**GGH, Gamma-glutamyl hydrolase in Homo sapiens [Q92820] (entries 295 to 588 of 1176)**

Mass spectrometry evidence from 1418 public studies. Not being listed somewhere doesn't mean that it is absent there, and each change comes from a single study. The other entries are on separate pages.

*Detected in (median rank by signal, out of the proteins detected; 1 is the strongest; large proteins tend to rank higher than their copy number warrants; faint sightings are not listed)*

  intervertebral disc	#600 of 1400 (1 study)
  SNU-C5 cells	#1400 of 8000 (1 study)
  EBC-1 cells	#1100 of 5000 (2 studies, 1000 to 1200)
  Huh7 cells	#1300 of 6900 (13 studies, middle half 780 to 1600)
  OVCAR-3 cells	#1500 of 8700 (2 studies, 1400 to 1600)
  OV231 cells	#1400 of 7200 (1 study)
  peripheral blood leukocytes	#1000 of 4100 (1 study)
  HAP1 cells	#1400 of 7000 (12 studies, middle half 1200 to 1600)
  BT-20 cells	#1300 of 6000 (2 studies, 1200 to 1300)
  VCaP cells	#1300 of 6300 (2 studies, 1100 to 1500)
  iPSC-derived cardiomyocytes	#1300 of 6000 (7 studies, 950 to 1800)
  amnion	#750 of 2100 (1 study)
  Ishikawa cells	#1200 of 5400 (2 studies, 800 to 1600)
  HBLAK cells	#810 of 2400 (1 study)
  HL-60 cells	#1100 of 4600 (6 studies, 740 to 2600)
  H441 cells	#1400 of 7600 (3 studies, 1200 to 1700)
  leukocytes	#490 of 880 (1 study)
  cerebellar cortex	#640 of 1500 (1 study)
  BJ fibroblasts	#830 of 2500 (1 study)
  LNCaP cells	#1200 of 5000 (8 studies, middle half 970 to 1500)
  CaOV3 cells	#1200 of 5000 (1 study)
  QBI-293 cells	#1400 of 7000 (1 study)
  MelJuSo cells	#1200 of 5000 (2 studies, 1100 to 1300)
  gastric cancer cell lines	#1400 of 7500 (1 study)
  metastatic tumor	#760 of 2100 (1 study)
  MRC-5 cells (Homo sapiens with Simian adenovirus Y25 with Severe acute respiratory syndrome coronavirus 2)	#1300 of 5900 (1 study)
  CD8+ CAR-T cells	#1300 of 6400 (1 study)
  NCI-H929 cells	#1600 of 8500 (1 study)
  CuFi-5 cells	#1000 of 3700 (1 study)
  coronary artery endothelial cells	#1100 of 3900 (4 studies, 590 to 1700)
  Huh7 cells (Homo sapiens with Poliovirus)	#720 of 1800 (1 study)
  primary hepatocytes	#1200 of 5400 (2 studies, 710 to 1800)
  dermal fibroblasts	#1300 of 5700 (9 studies, middle half 1100 to 1600)
  nasal epithelium ALI culture	#1100 of 4300 (1 study)
  H460 cells	#1200 of 4800 (2 studies, 1100 to 1200)
  bile	#770 of 2000 (2 studies, 400 to 1100)
  skin organoid epidermis	#1400 of 7100 (1 study)
  nasal epithelium ALI culture (Homo sapiens with Severe acute respiratory syndrome coronavirus 2)	#1100 of 4300 (1 study)
  lung endothelial cells	#1600 of 8500 (1 study)
  Mast97 cells	#1600 of 8700 (1 study)
  SK-MEL-147 cells	#1500 of 8000 (1 study)
  tumor pericytes	#1300 of 5600 (1 study)
  ReN-derived astrocytes	#840 of 2300 (1 study)
  HFFF-TERT fibroblasts (Homo sapiens with Human betaherpesvirus 5)	#1500 of 7000 (2 studies, 980 to 1900)
  granulosa cells	#1100 of 4000 (4 studies, 920 to 1400)
  PLB-985 cells	#1400 of 5900 (1 study)
  bone marrow plasma cells	#1200 of 4900 (2 studies, 990 to 1500)
  amniotic fluid cells	#740 of 1800 (3 studies, 700 to 930)
  AML cells	#1400 of 5800 (4 studies, 620 to 4300)
  neural stem cell spheroids	#920 of 2600 (1 study)
  MCF10A cells	#1300 of 5600 (9 studies, middle half 1200 to 1900)
  MM6 cells	#1400 of 5900 (1 study)
  kidney endothelial cells	#1700 of 8500 (1 study)
  lymph node perfusate	#690 of 1500 (1 study)
  A549 cells (Homo sapiens with Influenza A virus)	#1500 of 7100 (4 studies, 1300 to 2400)
  pancreatic cancer cells	#1400 of 6300 (3 studies, 680 to 3700)
  OSU-CLL cells	#530 of 840 (1 study)
  LNCaP AI cells	#1500 of 6700 (1 study)
  dermal lymphatic endothelial cells	#1200 of 4600 (1 study)
  MNT-1 cells	#1400 of 5800 (2 studies)
  RH36 cells	#1200 of 4300 (1 study)
  liver sinusoidal endothelial cells	#1500 of 6800 (1 study)
  A549 cells (Homo sapiens with Influenza B virus)	#1300 of 5300 (1 study)
  Mono-Mac-6 cells	#1400 of 6000 (1 study)
  Hep3B2.1-7 cells	#1500 of 6600 (1 study)
  internal thoracic artery endothelial cells	#1000 of 3000 (1 study)
  SNU-475 cells	#590 of 1000 (1 study)
  U2OS cells	#1300 of 5000 (19 studies, middle half 1100 to 1700)
  A673 cells	#1400 of 5900 (2 studies, 1200 to 1600)
  tear fluid	#900 of 2400 (5 studies, 370 to 1200)
  bronchial epithelial cells (Homo sapiens with Severe acute respiratory syndrome coronavirus 2)	#1400 of 5400 (1 study)
  bronchial epithelial cells (Homo sapiens with Severe acute respiratory syndrome-related coronavirus)	#1400 of 5400 (1 study)
  tumor-associated macrophages	#1300 of 4700 (2 studies, 600 to 1900)
  iPSC-derived cortical neurons	#1400 of 5500 (2 studies, 860 to 1900)
  Huh7 cells (Homo sapiens with SARS coronavirus)	#1500 of 6500 (1 study)
  glomeruli	#1100 of 3300 (2 studies, 99 to 2000)
  pericytes (Homo sapiens with Severe acute respiratory syndrome coronavirus 2)	#1500 of 6500 (1 study)
  CD8+ T cells	#930 of 2500 (2 studies, 530 to 1300)
  A549 cells (Homo sapiens with Simian adenovirus Y25 with Severe acute respiratory syndrome coronavirus 2)	#1500 of 6400 (1 study)
  intervertebral disc (Homo sapiens with Mycobacterium tuberculosis)	#690 of 1400 (1 study)
  pericytes	#1500 of 6500 (1 study)
  A-498 cells	#1600 of 7400 (1 study)
  SK-HEP-1 cells	#1100 of 3600 (1 study)
  liver endothelial cells	#1700 of 8400 (1 study)
  Ramos cells	#1400 of 5500 (4 studies, 1200 to 1400)
  HEK293 cells	#1400 of 6000 (45 studies, middle half 1000 to 2100)
  A549 cells	#1500 of 6300 (28 studies, middle half 1300 to 2000)
  BJ-5ta cells	#1500 of 6400 (1 study)
  peripheral blood mononuclear cells	#1500 of 6100 (4 studies, 920 to 1700)
  iPSC-derived cardiomyocyte differentiation culture	#1200 of 4400 (1 study)
  iPSC-derived astrocytes	#1600 of 6800 (4 studies, 490 to 2300)
  pericytes (Homo sapiens with Human immunodeficiency virus 1 with Severe acute respiratory syndrome coronavirus 2)	#1500 of 6500 (1 study)
  pancreatic tumor	#1600 of 7600 (3 studies, 1600 to 2000)
  colon cancer cells	#1500 of 6100 (1 study)
  HMEC-1 cells	#1100 of 3300 (1 study)
  Panc 10.05 cells	#1400 of 5500 (1 study)
  aortic endothelial cells	#1500 of 6100 (2 studies, 1100 to 1900)
  Capan-2 cells	#1300 of 4900 (1 study)
  brain endothelial cells	#1700 of 8500 (1 study)
  iPSC-derived neuronal cells	#1700 of 7600 (1 study)
  brown adipocytes	#1000 of 3100 (1 study)
  mitral valve	#1000 of 3000 (1 study)
  skull bone marrow	#1300 of 4300 (1 study)
  2102Ep cells	#1100 of 3200 (1 study)
  colorectal adenoma	#1400 of 5200 (2 studies, 1200 to 1500)
  MCF-7 cells	#1400 of 5000 (25 studies, middle half 980 to 1900)
  DLD-1 cells	#1200 of 3800 (9 studies, middle half 1100 to 1500)
  urinary bladder	#1300 of 4600 (1 study)
  ventricular zone	#980 of 2600 (1 study)
  adrenal gland	#1500 of 6300 (3 studies, 680 to 2800)
  melanoma	#1700 of 7300 (3 studies, 580 to 2100)
  endometrial stromal cells	#690 of 1300 (1 study)
  NB1 cells	#1800 of 8300 (2 studies, 1100 to 2400)
  HFFF-TERT fibroblasts (Homo sapiens with human cytomegalovirus)	#1500 of 5800 (1 study)
  KGN cells	#1200 of 4100 (3 studies, 1100 to 1800)
  HCT-15 cells	#1500 of 5900 (2 studies, 850 to 2100)
  MDA-MB-415 cells	#1200 of 4000 (1 study)
  SK-BR-3 cells	#1500 of 5600 (3 studies, 830 to 1900)
  CD34+ hematopoietic stem/progenitor cells	#1600 of 7000 (1 study)
  NCH82 cells	#1000 of 2600 (1 study)
  valve interstitial cells	#1700 of 7600 (1 study)
  SKM-1 cells	#1500 of 6000 (1 study)
  neuroepithelial stem cells	#1100 of 3200 (1 study)
  skin	#980 of 2400 (12 studies, middle half 350 to 1100)
  skeletal muscle myotubes	#1200 of 3400 (2 studies, 1100 to 1200)
  T24 cells	#1300 of 4400 (4 studies, 1200 to 3000)
  SUM159PT cells	#1500 of 5600 (5 studies, 570 to 2800)
  BLM cells	#1800 of 7700 (1 study)
  CD4+CCR6+ T cells	#1400 of 5000 (1 study)
  Huh7 cells (Homo sapiens with MERS coronavirus)	#1700 of 6900 (1 study)
  fibroblastic foci	#1000 of 2700 (1 study)
  PEER cells	#1200 of 3400 (1 study)
  myospheres	#990 of 2500 (1 study)
  A375 cells	#1600 of 6000 (13 studies, middle half 1300 to 2300)
  bone marrow mesenchymal stem cells	#1500 of 5500 (2 studies, 1400 to 1600)
  Huh7 cells (Homo sapiens with Zika virus)	#860 of 1800 (1 study)
  THP-1 macrophages (Homo sapiens with Vaccinia virus)	#1700 of 7200 (1 study)
  embryonic stem cells	#1700 of 7100 (6 studies, 870 to 2800)
  WI-38 cells	#1000 of 2500 (1 study)
  THP-1 cells	#1400 of 5000 (16 studies, middle half 990 to 1600)
  Panc-1 cells	#1600 of 6600 (5 studies, 1500 to 2600)
  K029A cells	#1700 of 6600 (1 study)
  Caki-1 cells	#960 of 2200 (1 study)
  bone marrow mesenchymal stromal cells	#1400 of 4800 (2 studies, 1000 to 1800)
  oocytes	#890 of 1900 (1 study)
  SNU-423 cells	#1700 of 6600 (1 study)
  HFFF2 cells	#1700 of 6700 (1 study)
  cardiac fibroblasts	#1200 of 3200 (2 studies, 990 to 1300)
  stem cell-derived cardiomyocyte aggregates	#1300 of 4000 (1 study)
  Purkinje cells	#1200 of 3400 (1 study)
  NB4 cells	#1500 of 4900 (2 studies, 1400 to 1500)
  MCF7 and T47D cells	#1800 of 7400 (1 study)
  H1792 cells	#1100 of 2900 (1 study)
  MRC-5 cells	#1400 of 4700 (2 studies, 1200 to 1600)
  HFE145 cells	#1000 of 2400 (1 study)
  gingiva	#790 of 1400 (1 study)
  LS174T cells	#1400 of 4700 (2 studies, 1100 to 1800)
  SK-N-SH cells (Homo sapiens with Japanese encephalitis virus)	#1200 of 3200 (1 study)
  dentate gyrus	#1500 of 4900 (1 study)
  ES-2 cells	#1500 of 4800 (1 study)
  T cells	#1100 of 3000 (5 studies, 490 to 2100)
  SEM cells	#1900 of 8100 (1 study)
  Caco-2 cells	#1500 of 4900 (6 studies, 680 to 2000)
  synovial fibroblasts	#1400 of 4100 (2 studies, 1200 to 1500)
  HPAC cells	#1700 of 6100 (1 study)
  SK-OV-3 cells	#1400 of 4400 (4 studies, 930 to 2600)
  cardiac organoids	#1600 of 5200 (2 studies, 1400 to 1700)
  MDA-MB-468 cells	#1600 of 5600 (5 studies, 1100 to 2600)
  Patu-T cells	#1100 of 2800 (1 study)
  DAOY cells	#1700 of 5900 (2 studies, 1000 to 2300)
  PC-3 cells	#1600 of 5800 (10 studies, middle half 1400 to 2800)
  anus	#1100 of 2600 (1 study)
  K562 cells	#1700 of 5900 (23 studies, middle half 1400 to 1900)
  myotubes	#1100 of 2500 (3 studies, 1100 to 1600)
  HPNE cells	#1500 of 4900 (1 study)
  293T cells (Homo sapiens with Severe acute respiratory syndrome coronavirus 2)	#1900 of 7600 (1 study)
  SW1463 cells	#2000 of 8600 (1 study)
  HEK293T cells	#1600 of 5600 (38 studies, middle half 1400 to 2100)
  lung adenocarcinoma cells	#1900 of 7100 (2 studies, 810 to 2900)
  frontal lobe	#1200 of 3000 (1 study)
  293T cells	#1600 of 5400 (2 studies, 1400 to 1800)
  RPTEC/TERT1 cells	#1300 of 3300 (2 studies)
  A431 cells	#2000 of 7900 (3 studies, 1000 to 2800)
  teratoma	#1300 of 3400 (1 study)
  breast tumor	#1400 of 4100 (5 studies, 710 to 2000)
  intrahepatic cholangiocarcinoma cell lines	#1200 of 2700 (1 study)
  SGBS preadipocytes	#1100 of 2600 (1 study)
  aortic smooth muscle cells	#1600 of 5300 (1 study)
  TEX cells	#1800 of 6800 (1 study)
  metastatic pancreatic ductal adenocarcinoma tumor	#1900 of 7000 (1 study)
  OCI-AML2 cells	#1600 of 5200 (2 studies, 1100 to 2100)
  intermediate monocytes	#1400 of 4100 (1 study)
  SK-N-SH cells	#1300 of 3300 (1 study)
  WM-266-4 cells	#1100 of 2500 (1 study)
  blood platelets	#1500 of 4100 (1 study)
  stem cell-derived cerebral organoids	#1700 of 5600 (1 study)
  OV81.2 cells	#1900 of 7200 (1 study)
  JHOC-5 cells	#1900 of 6900 (2 studies, 890 to 2900)
  NCI-H1568 cells	#1900 of 7200 (1 study)
  iPS cells	#1400 of 3800 (4 studies, 1100 to 1700)
  induced pluripotent stem cells	#1900 of 7000 (20 studies, middle half 1600 to 2700)
  alveolar type 2 epithelial cells	#1200 of 2600 (1 study)
  LX-2 cells	#2000 of 7300 (2 studies, 1700 to 2300)
  gingival epithelial cells	#780 of 1100 (1 study)
  SW48 cells	#1300 of 3400 (1 study)
  mammary xenograft tumor (Homo sapiens with Mus musculus)	#2100 of 8100 (1 study)
  EA.hy926 cells	#2100 of 7900 (2 studies, 1000 to 3100)
  MOLT-4 cells	#1700 of 5600 (2 studies, 1000 to 2400)
  renal proximal tubular epithelial cells	#2000 of 7500 (1 study)
  BT-549 cells	#1800 of 5900 (4 studies, 940 to 2500)
  prefrontal cortex	#1700 of 5100 (2 studies, 830 to 2500)
  dermal interstitial fluid	#840 of 1300 (1 study)
  renal proximal tubular epithelial cells (Homo sapiens with BK polyomavirus)	#2000 of 7500 (1 study)
  HEK293A cells	#1500 of 4400 (1 study)
  monocyte-derived macrophages	#1500 of 3900 (10 studies, middle half 1300 to 1800)
  RKO cells	#1800 of 5900 (7 studies, 1100 to 3400)
  urothelial tumoroids	#1500 of 3800 (1 study)
  THP-1 macrophages	#1700 of 5200 (6 studies, 1100 to 2300)
  thoracic aorta	#2000 of 6800 (1 study)
  fibroblasts (Homo sapiens with human cytomegalovirus)	#1900 of 6600 (1 study)
  bone marrow stromal stem cells	#1400 of 3700 (1 study)
  menstrual blood-derived mesenchymal stem cells	#850 of 1300 (1 study)
  HCT116 cells	#1800 of 5400 (31 studies, middle half 1600 to 2100)
  myoblasts	#1200 of 2700 (2 studies, 1200 to 1300)
  HD-MB03 cells	#1600 of 4300 (2 studies, 1100 to 2100)
  upper respiratory tract swabs (Homo sapiens with Severe acute respiratory syndrome coronavirus 2)	#830 of 1200 (1 study)
  urothelial tumor cells	#1500 of 3700 (1 study)
  fibroblasts	#1800 of 5700 (6 studies, 620 to 2600)
  lymphoblastoid cells	#1500 of 3600 (2 studies, 1400 to 1500)
  HLE-B3 cells	#1600 of 4600 (1 study)
  HFF-1 cells	#1700 of 4700 (4 studies, 980 to 1800)
  ascending colon	#1200 of 2300 (1 study)
  iris	#1300 of 2800 (1 study)
  neuroblastoma cells	#1500 of 3800 (1 study)
  SK-N-SH cells (Homo sapiens with West Nile virus)	#1400 of 3200 (1 study)
  A375R cells	#1800 of 5600 (1 study)
  Caco-2 cells (Homo sapiens with Severe acute respiratory syndrome coronavirus 2)	#1800 of 5100 (4 studies, 1600 to 2900)
  NCI-H838 cells	#1400 of 3100 (1 study)
  feces (microbial community with Homo sapiens)	#990 of 1600 (1 study)
  glioblastoma tumor	#1400 of 3100 (1 study)
  KM12C cells	#2000 of 6800 (1 study)
  hepatic stellate cells	#2000 of 6400 (1 study)
  SK-MEL-239 cells	#1700 of 4700 (1 study)
  MM.1S cells	#1900 of 5600 (8 studies, middle half 660 to 2600)
  ABC-1 cells	#1400 of 3300 (1 study)
  adipocytes	#1400 of 3000 (1 study)
  myoblasts (Homo sapiens with Zika virus)	#1400 of 3300 (1 study)
  transplanted colon organoids	#1700 of 4700 (1 study)
  hematopoietic stem cells	#1500 of 3500 (1 study)
  HK-2 cells (Homo sapiens with Severe acute respiratory syndrome coronavirus 2)	#1700 of 4300 (1 study)
  fibroblasts (Homo sapiens with Murine respirovirus)	#2200 of 7300 (1 study)
  OCI-AML3 cells	#1700 of 4300 (3 studies, 970 to 1800)
  bile duct	#1700 of 4600 (1 study)
  bronchoalveolar lavage fluid	#1100 of 2000 (3 studies, 270 to 1500)
  pluripotent stem cells	#1900 of 5600 (1 study)
  KM12SM cells	#2100 of 6700 (1 study)
  NIH:OVCAR-3 cells	#1800 of 4900 (1 study)
  GSC456 glioblastoma stem cells	#2200 of 7000 (1 study)
  A549-ACE2 cells (Homo sapiens with Severe acute respiratory syndrome-related coronavirus)	#2000 of 5700 (1 study)
  lung tumor	#2000 of 5700 (4 studies, 1400 to 4000)
  cytotrophoblast progenitor cells	#1400 of 2900 (1 study)
  white matter	#2200 of 6900 (1 study)
  HGEK-16 gingival keratinocytes (Homo sapiens with Aggregatibacter actinomycetemcomitans)	#1500 of 3300 (1 study)
  bone marrow mesenchymal progenitor cells	#1600 of 3500 (1 study)
  bronchial epithelial cells	#1800 of 4600 (2 studies, 1400 to 2200)
  A549-ACE2 cells (Homo sapiens with Severe acute respiratory syndrome coronavirus 2)	#2000 of 5700 (3 studies, 1900 to 2200)
  CD4+ T cells	#2300 of 7700 (2 studies, 1100 to 3500)
  mature monocyte-derived dendritic cells (Homo sapiens with human herpesvirus 1)	#1600 of 3800 (1 study)
  thrombus	#1100 of 1800 (2 studies, 800 to 1400)
  trophectoderm-like cells	#2500 of 8600 (1 study)
  B cells	#1300 of 2400 (2 studies, 1000 to 1600)
  MUTZ-3 cells	#1700 of 4200 (1 study)
  SaOS-2 cells	#2000 of 5400 (2 studies, 1300 to 2600)
  QH cells	#1600 of 3500 (1 study)
  KM12L4a cells	#2000 of 5600 (1 study)
  endometrium	#1700 of 4000 (1 study)
  articular chondrocytes	#2300 of 7200 (1 study)
  carotid artery	#1300 of 2200 (1 study)
  HT-29 cells	#2600 of 9100 (3 studies, 1700 to 3500)
  substantia nigra	#2000 of 5200 (1 study)
  HPAF-II cells	#1900 of 4900 (1 study)
  cerebral cortex	#2000 of 5500 (4 studies, 1700 to 3000)
  OVSAHO cells	#1900 of 5000 (1 study)
  breast	#2200 of 6600 (2 studies, 2000 to 2500)
  A549-ACE2 cells	#2100 of 5700 (3 studies, 1600 to 2200)
  UM-UC-3 cells	#1800 of 4100 (2 studies, 1700 to 1800)
  hCMEC/D3 cells	#2100 of 5500 (2 studies, 1800 to 2300)
  thymus	#1500 of 3100 (1 study)
  CHP-212 cells	#1200 of 1900 (1 study)
  monocyte-derived mature dendritic cells (Homo sapiens with Human alphaherpesvirus 1)	#1700 of 3900 (1 study)
  HBEC3-KT cells	#1900 of 4600 (1 study)
  AsPC-1 cells	#2300 of 6700 (1 study)
  cancer cell lines	#2300 of 6900 (2 studies, 1900 to 2800)
  1BR3-hTERT cells	#2400 of 7400 (1 study)